PA4667, TPR repeat-containing protein PA4667, Pseudomonas aeruginosa

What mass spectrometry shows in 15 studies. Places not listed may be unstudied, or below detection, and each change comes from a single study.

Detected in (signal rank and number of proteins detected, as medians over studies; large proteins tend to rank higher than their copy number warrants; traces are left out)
cultured cells — #680 of 2800 (11 studies, middle half 620 to 1300)
intracellular in epithelial cells (Pseudomonas aeruginosa with Homo sapiens) — #940 of 4200 (1 study)
cultured cells (Pseudomonas aeruginosa with Pseudomonas phage WCHPA-P1) — #1100 of 3400 (1 study)
cultured cells (Pseudomonas aeruginosa with Pseudomonas phage phiKZ) — #1200 of 3000 (2 studies, 680 to 1600)

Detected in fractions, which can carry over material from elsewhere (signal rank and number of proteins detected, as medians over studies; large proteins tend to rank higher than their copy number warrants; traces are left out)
cultured cells, extracellular vesicles — #280 of 1200 (1 study)
cultured cells, membranes — #890 of 3600 (1 study)

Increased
carbenicillin (4 h) vs untreated 4 h control [Pseudomonas aeruginosa clinical isolate LESB58 grown in cation-adjusted Mueller-Hinton broth]: 1.6-fold (n=4)